== thrS Threonine--tRNA ligase in Bacteroides thetaiotaomicron ==

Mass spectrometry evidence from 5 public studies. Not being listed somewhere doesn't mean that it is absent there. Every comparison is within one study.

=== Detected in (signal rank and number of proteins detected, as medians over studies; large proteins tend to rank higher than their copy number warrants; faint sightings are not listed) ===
cultured cells  #190 of 1900 (4 studies, 140 to 210)
cultured cells (Bacteroides thetaiotaomicron with Agathobacter rectalis)  #250 of 2000 (1 study)

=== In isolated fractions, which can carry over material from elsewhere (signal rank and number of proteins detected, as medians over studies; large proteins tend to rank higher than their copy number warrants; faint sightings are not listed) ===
cultured cells, membranes  #450 of 3200 (1 study)